Proteome of PBS-injected mouse organotypic hippocampal slice cultures, 72 h after injection [1-429 of 1717]

Organotypic hippocampal slice cultures were prepared from postnatal day 6–8 C57BL/6 mouse pups and injected with PBS as a sham control for Sindbis viral vector transduction. Three days after injection, whole-slice protein was separated briefly on a gel, digested with trypsin and measured by label-free LC-MS/MS.

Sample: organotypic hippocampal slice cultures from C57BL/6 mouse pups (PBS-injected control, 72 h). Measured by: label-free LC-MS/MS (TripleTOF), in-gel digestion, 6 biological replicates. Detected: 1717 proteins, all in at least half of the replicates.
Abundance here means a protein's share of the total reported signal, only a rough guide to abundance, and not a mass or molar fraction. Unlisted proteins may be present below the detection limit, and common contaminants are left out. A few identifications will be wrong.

| rank | gene name | accession | share (%) |
| --- | --- | --- | --- |
| 1 | Gfap | P03995 | 5 |
| 2 | Tuba1b | P05213 | 3.7 |
| 3 | Actg1 | P63260 | 3.3 |
| 4 | Tubb4b | P68372 | 3.1 |
| 5 | Vim | P20152 | 2.3 |
| 6 | Ckb | Q04447 | 1.8 |
| 7 | Atp1a2 | Q6PIE5 | 1.6 |
| 8 | Sptan1 | P16546 | 1.6 |
| 9 | Cltc | Q68FD5 | 1.6 |
| 10 | Atp5f1a | Q03265 | 1.4 |
| 11 | Atp5f1b | P56480 | 1.2 |
| 12 | Prdx6 | O08709 | 1.1 |
| 13 | Tuba1a/Tuba3a | P68369 | 0.99 |
| 14 | Hspa8 | P63017 | 0.98 |
| 15 | Tubb2a | Q7TMM9 | 0.91 |
| 16 | Gapdh | P16858 | 0.87 |
| 17 | Hsp90ab1 | P11499 | 0.87 |
| 18 | Sptbn1 | Q62261 | 0.86 |
| 19 | Slc25a4 | P48962 | 0.85 |
| 20 | Eno1 | P17182 | 0.82 |
| 21 | Aco2 | Q99KI0 | 0.75 |
| 22 | Pkm | P52480 | 0.73 |
| 23 | Aldoc | P05063 | 0.73 |
| 24 | Dpysl2 | O08553 | 0.71 |
| 25 | Ywhae | P62259 | 0.66 |
| 26 | H4c1 | P62806 | 0.65 |
| 27 | Gpi | P06745 | 0.64 |
| 28 | Gstm1 | P10649 | 0.64 |
| 29 | Camk2a | P11798 | 0.56 |
| 30 | Aldh1l1 | Q8R0Y6 | 0.55 |
| 31 | Pygb | Q8CI94 | 0.53 |
| 32 | Mdh2 | P08249 | 0.52 |
| 33 | Dnm1 | P39053 | 0.48 |
| 34 | Ppia | P17742 | 0.48 |
| 35 | Uba1 | Q02053 | 0.48 |
| 36 | Atp1a3 | Q6PIC6 | 0.47 |
| 37 | Vcp | Q01853 | 0.47 |
| 38 | Pgk1 | P09411 | 0.47 |
| 39 | Fasn | P19096 | 0.46 |
| 40 | Eef1a1 | P10126 | 0.46 |
| 41 | Slc1a2 | P43006 | 0.45 |
| 42 | Hk1 | P17710 | 0.44 |
| 43 | Hist1h2bp/H2bc12/H2bc4/… | Q8CGP2 | 0.42 |
| 44 | Crmp1 | Q6P1J1 | 0.4 |
| 45 | Aldoa | P05064 | 0.4 |
| 46 | Slc1a3 | P56564 | 0.4 |
| 47 | Vdac1 | Q60932 | 0.4 |
| 48 | Ldha | P06151 | 0.39 |
| 49 | Ap2b1 | Q9DBG3 | 0.39 |
| 50 | Eef2 | P58252 | 0.38 |
| 51 | Ywhaz | P63101 | 0.37 |
| 52 | Gdi1 | P50396 | 0.36 |
| 53 | Cfl1 | P18760 | 0.36 |
| 54 | Dync1h1 | Q9JHU4 | 0.34 |
| 55 | Uba52/Rps27a/Ubb | P62984 | 0.34 |
| 56 | Ap2a2 | P17427 | 0.33 |
| 57 | Nsf | P46460 | 0.32 |
| 58 | H2ac20/Hist2h2aa1 | Q64523 | 0.32 |
| 59 | Pgam1 | Q9DBJ1 | 0.32 |
| 60 | Glud1 | P26443 | 0.32 |
| 61 | Tpi1 | P17751 | 0.31 |
| 62 | Cs | Q9CZU6 | 0.31 |
| 63 | Calm1 | Q3UKW2 | 0.31 |
| 64 | Gnao1 | P18872 | 0.31 |
| 65 | Hsp90aa1 | P07901 | 0.29 |
| 66 | Arf1/Arf3/Arf2 | P84078 | 0.29 |
| 67 | Tubb3 | Q9ERD7 | 0.29 |
| 68 | Tubb5 | P99024 | 0.29 |
| 69 | Hspa5 | P20029 | 0.28 |
| 70 | Atp2b1 | G5E829 | 0.28 |
| 71 | Atp6v1a | P50516 | 0.27 |
| 72 | Mdh1 | P14152 | 0.26 |
| 73 | Ncam1 | A0A0A6YY91 | 0.26 |
| 74 | Snap91 | Q61548 | 0.26 |
| 75 | Myh10 | Q61879 | 0.25 |
| 76 | Hspa4 | Q61316 | 0.24 |
| 77 | Hspd1 | P63038 | 0.24 |
| 78 | Ank2 | Q8C8R3 | 0.24 |
| 79 | Ldhb | P16125 | 0.24 |
| 80 | Atp1b1 | P14094 | 0.24 |
| 81 | Tubb4a | Q9D6F9 | 0.23 |
| 82 | Eno2 | P17183 | 0.22 |
| 83 | Got1 | P05201 | 0.22 |
| 84 | Cntn1 | P12960 | 0.22 |
| 85 | Actn1 | Q7TPR4 | 0.22 |
| 86 | Syn1 | O88935 | 0.21 |
| 87 | Oxct1 | Q9D0K2 | 0.21 |
| 88 | Prdx5 | P99029 | 0.21 |
| 89 | Dpysl3 | Q62188 | 0.2 |
| 90 | Cand1 | Q6ZQ38 | 0.2 |
| 91 | Prdx1 | P35700 | 0.19 |
| 92 | Ppp3ca | P63328 | 0.19 |
| 93 | Ncdn | Q9Z0E0 | 0.19 |
| 94 | Pdia3 | P27773 | 0.19 |
| 95 | Hsp90b1 | P08113 | 0.19 |
| 96 | Prdx2 | Q61171 | 0.18 |
| 97 | Atp5po | Q9DB20 | 0.18 |
| 98 | Tf | Q921I1 | 0.18 |
| 99 | Nme2 | Q01768 | 0.18 |
| 100 | Ywhag | P61982 | 0.18 |
| 101 | Ezr | P26040 | 0.18 |
| 102 | Anxa5 | P48036 | 0.18 |
| 103 | Cse1l | Q9ERK4 | 0.18 |
| 104 | Npepps | Q11011 | 0.17 |
| 105 | Tnr | Q8BYI9 | 0.17 |
| 106 | Ppp2r1a | Q76MZ3 | 0.17 |
| 107 | Cadps | Q80TJ1 | 0.17 |
| 108 | Ndrg2 | Q9QYG0 | 0.17 |
| 109 | Sptbn2 | Q68FG2 | 0.17 |
| 110 | Got2 | P05202 | 0.17 |
| 111 | Dhrs1 | Q99L04 | 0.17 |
| 112 | Nefm | P08553 | 0.16 |
| 113 | Ogdh | Q60597 | 0.16 |
| 114 | Atp2a2 | O55143 | 0.16 |
| 115 | Ctsd | P18242 | 0.16 |
| 116 | Atp1a1 | Q8VDN2 | 0.16 |
| 117 | Mbp | P04370 | 0.15 |
| 118 | Slc25a12 | Q8BH59 | 0.15 |
| 119 | Gdi2 | Q61598 | 0.15 |
| 120 | Stxbp1 | O08599 | 0.15 |
| 121 | Ap2a1 | P17426 | 0.15 |
| 122 | Pebp1 | P70296 | 0.14 |
| 123 | Hadha | Q8BMS1 | 0.14 |
| 124 | Tkt | P40142 | 0.14 |
| 125 | Crym | O54983 | 0.14 |
| 126 | Syn2 | Q64332 | 0.14 |
| 127 | Pc | Q05920 | 0.13 |
| 128 | Pfkm | P47857 | 0.13 |
| 129 | Cyfip2 | Q5SQX6 | 0.13 |
| 130 | Matr3 | Q8K310 | 0.13 |
| 131 | Idh3a | Q9D6R2 | 0.13 |
| 132 | Map2 | P20357 | 0.13 |
| 133 | Slc25a5 | P51881 | 0.13 |
| 134 | Tuba4a | P68368 | 0.13 |
| 135 | Dclk1 | Q9JLM8 | 0.13 |
| 136 | Immt | Q8CAQ8 | 0.13 |
| 137 | Amph | Q7TQF7 | 0.13 |
| 138 | Rtn4 | Q99P72 | 0.12 |
| 139 | Cnp | P16330 | 0.12 |
| 140 | Hnrnpa2b1 | O88569 | 0.12 |
| 141 | Hnrnpu | Q8VEK3 | 0.12 |
| 142 | Kpnb1 | P70168 | 0.12 |
| 143 | Cap1 | P40124 | 0.12 |
| 144 | Camk2b | P28652 | 0.12 |
| 145 | Myo5a | Q99104 | 0.11 |
| 146 | Cycs | P62897 | 0.11 |
| 147 | Uqcrc2 | Q9DB77 | 0.11 |
| 148 | Ina | P46660 | 0.11 |
| 149 | Acly | Q91V92 | 0.11 |
| 150 | Rab6b | P61294 | 0.11 |
| 151 | Hspa9 | P38647 | 0.11 |
| 152 | Fabp7 | P51880 | 0.11 |
| 153 | Canx | P35564 | 0.11 |
| 154 | Myh9 | Q8VDD5 | 0.11 |
| 155 | Vdac2 | Q60930 | 0.1 |
| 156 | Camkv | Q3UHL1 | 0.1 |
| 157 | Add1 | Q9QYC0 | 0.1 |
| 158 | Thy1 | P01831 | 0.1 |
| 159 | Pfkp | Q9WUA3 | 0.1 |
| 160 | Pzp | Q61838 | 0.1 |
| 161 | Vcl | Q64727 | 0.1 |
| 162 | Ctsb | P10605 | 0.1 |
| 163 | Mtco2 | P00405 | 0.1 |
| 164 | Pdhb | Q9D051 | 0.1 |
| 165 | Fabp5 | Q05816 | 0.099 |
| 166 | Atp6v1b2 | P62814 | 0.099 |
| 167 | Capza2 | P47754 | 0.099 |
| 168 | Abat | P61922 | 0.098 |
| 169 | Usp5 | P56399 | 0.097 |
| 170 | Nckap1 | P28660 | 0.097 |
| 171 | Syt1 | P46096 | 0.096 |
| 172 | Cct2 | P80314 | 0.095 |
| 173 | Arpc4 | P59999 | 0.094 |
| 174 | Idh1 | O88844 | 0.093 |
| 175 | Ywhah | P68510 | 0.093 |
| 176 | Eif4a1 | P60843 | 0.092 |
| 177 | Atp6v0a1 | Q9Z1G4 | 0.092 |
| 178 | Map1b | P14873 | 0.092 |
| 179 | Slc25a3 | Q8VEM8 | 0.091 |
| 180 | Uqcrc1 | Q9CZ13 | 0.091 |
| 181 | Map1a | Q9QYR6 | 0.091 |
| 182 | Dbi | P31786 | 0.09 |
| 183 | Atp5f1c | Q91VR2 | 0.09 |
| 184 | Hnrnpk | P61979 | 0.089 |
| 185 | Ndufs1 | Q91VD9 | 0.089 |
| 186 | Cct4 | P80315 | 0.089 |
| 187 | Gpd2 | Q64521 | 0.088 |
| 188 | Pfn1 | P62962 | 0.088 |
| 189 | Dlat | Q8BMF4 | 0.088 |
| 190 | Dld | O08749 | 0.088 |
| 191 | Psat1 | Q99K85 | 0.088 |
| 192 | Plp1 | P60202 | 0.088 |
| 193 | Gnb2/Gnb4 | P62880 | 0.087 |
| 194 | Eef1g | Q9D8N0 | 0.087 |
| 195 | Phb1 | P67778 | 0.085 |
| 196 | Atp5pb | Q9CQQ7 | 0.085 |
| 197 | Hyou1 | Q9JKR6 | 0.084 |
| 198 | Sdha | Q8K2B3 | 0.083 |
| 199 | Uchl1 | Q9R0P9 | 0.082 |
| 200 | Fscn1 | Q61553 | 0.081 |
| 201 | Arpc2 | Q9CVB6 | 0.081 |
| 202 | Dbn1 | Q9QXS6 | 0.081 |
| 203 | Glul | P15105 | 0.081 |
| 204 | Rps25 | P62852 | 0.08 |
| 205 | Ckmt1 | P30275 | 0.08 |
| 206 | Ywhab | Q9CQV8 | 0.079 |
| 207 | Snd1 | Q78PY7 | 0.078 |
| 208 | Eif3a | P23116 | 0.078 |
| 209 | Hspb1 | P14602 | 0.078 |
| 210 | Kif5b | Q61768 | 0.078 |
| 211 | Dpysl5 | Q9EQF6 | 0.078 |
| 212 | Rps3 | P62908 | 0.078 |
| 213 | Hpca | P84075 | 0.077 |
| 214 | Atp2b2 | Q9R0K7 | 0.077 |
| 215 | Wdr1 | O88342 | 0.077 |
| 216 | Anxa6 | P14824 | 0.076 |
| 217 | Phb2 | O35129 | 0.076 |
| 218 | Pea15 | Q62048 | 0.076 |
| 219 | Ddah1 | Q9CWS0 | 0.076 |
| 220 | Rtn1 | Q8K0T0 | 0.076 |
| 221 | Actn4 | P57780 | 0.075 |
| 222 | Msn | P26041 | 0.074 |
| 223 | Napb | P28663 | 0.074 |
| 224 | Rps13 | P62301 | 0.073 |
| 225 | Syngap1 | F6SEU4 | 0.073 |
| 226 | Atp5pd | Q9DCX2 | 0.073 |
| 227 | Actr3 | Q99JY9 | 0.073 |
| 228 | Cct8 | P42932 | 0.073 |
| 229 | Gria2 | P23819 | 0.073 |
| 230 | Acat1 | Q8QZT1 | 0.073 |
| 231 | Ncl | P09405 | 0.072 |
| 232 | Nefl | P08551 | 0.072 |
| 233 | Arhgdia | Q99PT1 | 0.071 |
| 234 | Gstp1 | P19157 | 0.071 |
| 235 | Dpysl4 | O35098 | 0.071 |
| 236 | Rps9 | Q6ZWN5 | 0.071 |
| 237 | Rad23b | P54728 | 0.07 |
| 238 | Slc25a11 | Q9CR62 | 0.07 |
| 239 | Sfpq | Q8VIJ6 | 0.07 |
| 240 | Hsph1 | Q61699 | 0.069 |
| 241 | Atp6v1h | Q8BVE3 | 0.069 |
| 242 | Vps35 | Q9EQH3 | 0.069 |
| 243 | Atp1b2 | P14231 | 0.068 |
| 244 | Plec | Q9QXS1 | 0.068 |
| 245 | Sod1 | P08228 | 0.068 |
| 246 | Cox4i1 | P19783 | 0.067 |
| 247 | Copa | Q8CIE6 | 0.067 |
| 248 | Flna | Q8BTM8 | 0.067 |
| 249 | Lrpprc | Q6PB66 | 0.067 |
| 250 | Rab1b | Q9D1G1 | 0.067 |
| 251 | Synj1 | Q8CHC4 | 0.066 |
| 252 | Acot7 | Q91V12 | 0.066 |
| 253 | Ap1b1 | O35643 | 0.065 |
| 254 | Acsbg1 | Q99PU5 | 0.065 |
| 255 | Letm1 | Q9Z2I0 | 0.065 |
| 256 | Plxna4 | Q80UG2 | 0.065 |
| 257 | Otub1 | Q7TQI3 | 0.065 |
| 258 | Fh | P97807 | 0.065 |
| 259 | Ndufa9 | Q9DC69 | 0.065 |
| 260 | Eprs1 | Q8CGC7 | 0.065 |
| 261 | Septin7 | O55131 | 0.065 |
| 262 | Ppib | P24369 | 0.064 |
| 263 | Myo6 | Q64331 | 0.064 |
| 264 | Opa1 | P58281 | 0.064 |
| 265 | Rab3a | P63011 | 0.064 |
| 266 | Rpsa | P14206 | 0.064 |
| 267 | Atp6v1c1 | Q9Z1G3 | 0.064 |
| 268 | Slc25a22 | Q9D6M3 | 0.064 |
| 269 | Rab10 | P61027 | 0.064 |
| 270 | Tpp2 | Q64514 | 0.063 |
| 271 | Dhx9 | O70133 | 0.063 |
| 272 | Dctn1 | O08788 | 0.063 |
| 273 | S100a4 | P07091 | 0.063 |
| 274 | Ywhaq | P68254 | 0.062 |
| 275 | Oat | P29758 | 0.062 |
| 276 | Atp6v1e1 | P50518 | 0.061 |
| 277 | Me1 | P06801 | 0.061 |
| 278 | Bdh1 | Q80XN0 | 0.06 |
| 279 | Idh2 | P54071 | 0.06 |
| 280 | Hspa12a | Q8K0U4 | 0.06 |
| 281 | Hars1 | Q61035 | 0.06 |
| 282 | Map4 | P27546 | 0.06 |
| 283 | Tcp1 | P11983 | 0.06 |
| 284 | Idh3b | Q91VA7 | 0.06 |
| 285 | Gnaq | P21279 | 0.06 |
| 286 | Tubb6 | Q922F4 | 0.059 |
| 287 | Eef1a2 | P62631 | 0.059 |
| 288 | Psmd2 | Q8VDM4 | 0.059 |
| 289 | Actr2 | P61161 | 0.058 |
| 290 | Plcb1 | Q9Z1B3 | 0.058 |
| 291 | Psmd1 | Q3TXS7 | 0.058 |
| 292 | Gsn | P13020 | 0.058 |
| 293 | Rab11b/Rab11a | P46638 | 0.058 |
| 294 | Cct6a | P80317 | 0.057 |
| 295 | Parva | Q9EPC1 | 0.057 |
| 296 | Srcin1 | Q9QWI6 | 0.057 |
| 297 | Hnrnpa3 | Q8BG05 | 0.057 |
| 298 | Tln1 | P26039 | 0.057 |
| 299 | Cct5 | P80316 | 0.056 |
| 300 | Cct3 | P80318 | 0.056 |
| 301 | Rps7 | P62082 | 0.055 |
| 302 | Dpp6 | Q9Z218 | 0.055 |
| 303 | Ap2m1 | P84091 | 0.054 |
| 304 | Nfasc | Q810U3 | 0.054 |
| 305 | Prkcg | P63318 | 0.054 |
| 306 | Rida | P52760 | 0.053 |
| 307 | Pabpc1 | P29341 | 0.053 |
| 308 | Slc3a2 | P10852 | 0.053 |
| 309 | Add2 | Q9QYB8 | 0.052 |
| 310 | Slc12a5 | Q91V14 | 0.052 |
| 311 | Tufm | Q8BFR5 | 0.052 |
| 312 | Gstm5 | P48774 | 0.051 |
| 313 | Cd109 | Q8R422 | 0.051 |
| 314 | Stx1b | P61264 | 0.051 |
| 315 | Mthfd1 | Q922D8 | 0.051 |
| 316 | Rab7a | P51150 | 0.051 |
| 317 | Rps16 | P14131 | 0.051 |
| 318 | Dnm1l | Q8K1M6 | 0.05 |
| 319 | Pdia6 | Q922R8 | 0.05 |
| 320 | Ganab | Q8BHN3 | 0.05 |
| 321 | Aars1 | Q8BGQ7 | 0.05 |
| 322 | Anxa2 | P07356 | 0.05 |
| 323 | Dnm2 | P39054 | 0.049 |
| 324 | Cyb5r3 | Q9DCN2 | 0.049 |
| 325 | Myo18a | Q9JMH9 | 0.048 |
| 326 | Rtn3 | Q9ES97 | 0.048 |
| 327 | Asrgl1 | Q8C0M9 | 0.048 |
| 328 | Hspe1 | Q64433 | 0.048 |
| 329 | Gls | D3Z7P3 | 0.047 |
| 330 | Cyc1 | Q9D0M3 | 0.047 |
| 331 | Actr1b | Q8R5C5 | 0.047 |
| 332 | Rplp0 | P14869 | 0.047 |
| 333 | Atp6v0d1 | P51863 | 0.046 |
| 334 | Hspa4l | P48722 | 0.046 |
| 335 | Hnrnph1 | O35737 | 0.046 |
| 336 | P4hb | P09103 | 0.046 |
| 337 | Rps8 | P62242 | 0.046 |
| 338 | Rpl6 | P47911 | 0.046 |
| 339 | Ddx3x/D1Pas1 | Q62167 | 0.046 |
| 340 | Rps10 | P63325 | 0.045 |
| 341 | Syncrip | Q7TMK9 | 0.045 |
| 342 | Atp5mf | P56135 | 0.044 |
| 343 | Snca | O55042 | 0.044 |
| 344 | Mapk1 | P63085 | 0.044 |
| 345 | Hnrnpd | Q60668 | 0.043 |
| 346 | Uso1 | Q9Z1Z0 | 0.043 |
| 347 | Nrcam | Q810U4 | 0.043 |
| 348 | Ddx39b/Ddx39a | Q9Z1N5 | 0.043 |
| 349 | Aco1 | P28271 | 0.043 |
| 350 | Cox5a | P12787 | 0.042 |
| 351 | Rps4x | P62702 | 0.042 |
| 352 | Ndufa4 | Q62425 | 0.042 |
| 353 | Prdx4 | O08807 | 0.042 |
| 354 | Acsl6 | Q91WC3 | 0.042 |
| 355 | G6pdx | Q00612 | 0.042 |
| 356 | Sgip1 | Q8VD37 | 0.042 |
| 357 | Vars1 | Q9Z1Q9 | 0.042 |
| 358 | Rab2a/Rab2b | P53994 | 0.041 |
| 359 | Slc4a4 | O88343 | 0.041 |
| 360 | Ap3d1 | O54774 | 0.041 |
| 361 | Acox1 | Q9R0H0 | 0.041 |
| 362 | Ppp1cb | P62141 | 0.041 |
| 363 | Add3 | Q9QYB5 | 0.041 |
| 364 | Dlst | Q9D2G2 | 0.04 |
| 365 | Ctnna2 | Q61301 | 0.04 |
| 366 | Kif5c | P28738 | 0.04 |
| 367 | Calr | P14211 | 0.04 |
| 368 | Map6 | Q7TSJ2 | 0.04 |
| 369 | Agl | F8VPN4 | 0.04 |
| 370 | Ak1 | Q9R0Y5 | 0.039 |
| 371 | Aldh2 | P47738 | 0.039 |
| 372 | Pdha1 | P35486 | 0.039 |
| 373 | S100a1 | P56565 | 0.039 |
| 374 | Arhgef2 | Q60875 | 0.039 |
| 375 | Rac1/Rac2 | P63001 | 0.039 |
| 376 | Gnb1 | P62874 | 0.039 |
| 377 | Tpm3 | P21107 | 0.039 |
| 378 | Tfrc | Q62351 | 0.038 |
| 379 | Rpl13 | P47963 | 0.038 |
| 380 | Rab5c | P35278 | 0.038 |
| 381 | Hnrnpa1 | P49312 | 0.038 |
| 382 | Rps2 | P25444 | 0.038 |
| 383 | Ipo5 | Q8BKC5 | 0.038 |
| 384 | Cotl1 | Q9CQI6 | 0.038 |
| 385 | Epb41l1 | Q9Z2H5 | 0.037 |
| 386 | Psmb1 | O09061 | 0.037 |
| 387 | H3-3a/H3c2/H3c1/… | P84244 | 0.037 |
| 388 | Ephx1 | Q9D379 | 0.037 |
| 389 | Mtch2 | Q791V5 | 0.037 |
| 390 | Snap25 | P60879 | 0.037 |
| 391 | Tpt1 | P63028 | 0.037 |
| 392 | Ddx1 | Q91VR5 | 0.036 |
| 393 | Epb41l3 | Q9WV92 | 0.036 |
| 394 | Ide | Q9JHR7 | 0.036 |
| 395 | Vsnl1 | P62761 | 0.036 |
| 396 | Ckap5 | A2AGT5 | 0.036 |
| 397 | Capzb | P47757 | 0.036 |
| 398 | Ola1 | Q9CZ30 | 0.035 |
| 399 | Gpm6a | P35802 | 0.035 |
| 400 | Hp | Q61646 | 0.035 |
| 401 | Ddb1 | Q3U1J4 | 0.035 |
| 402 | Rap1gds1 | E9Q912 | 0.035 |
| 403 | Hsd17b4 | P51660 | 0.035 |
| 404 | Glo1 | Q9CPU0 | 0.035 |
| 405 | Bin1 | O08539 | 0.035 |
| 406 | Ugp2 | Q91ZJ5 | 0.034 |
| 407 | Rps18 | P62270 | 0.034 |
| 408 | Ppa1 | Q9D819 | 0.034 |
| 409 | Sfxn3 | Q91V61 | 0.034 |
| 410 | Psmd11 | Q8BG32 | 0.034 |
| 411 | Rpl4 | Q9D8E6 | 0.034 |
| 412 | Lxn | P70202 | 0.034 |
| 413 | Gda | Q9R111 | 0.034 |
| 414 | Vdac3 | Q60931 | 0.034 |
| 415 | Rap1b | Q99JI6 | 0.034 |
| 416 | Ndufa10 | Q99LC3 | 0.034 |
| 417 | Hnrnpc | Q9Z204 | 0.033 |
| 418 | Hspa2 | P17156 | 0.033 |
| 419 | Copb1 | Q9JIF7 | 0.033 |
| 420 | Pfn2 | Q9JJV2 | 0.033 |
| 421 | Cct7 | P80313 | 0.033 |
| 422 | Atp5mg | Q9CPQ8 | 0.032 |
| 423 | Cpe | Q00493 | 0.032 |
| 424 | Lonp1 | Q8CGK3 | 0.032 |
| 425 | Prkaca | P05132 | 0.032 |
| 426 | Sh3gl2 | Q62420 | 0.032 |
| 427 | Psma5 | Q9Z2U1 | 0.032 |
| 428 | Aldh5a1 | Q8BWF0 | 0.032 |
| 429 | Hadhb | Q99JY0 | 0.032 |

The top of the list is dominated by GFAP, cytoskeletal proteins and vimentin, reflecting the strong astroglial component of cultured slices. Glycolytic enzymes, ATP synthase subunits and neuronal proteins such as CaMKII alpha, dynamin-1 and Atp1a3 are also prominent.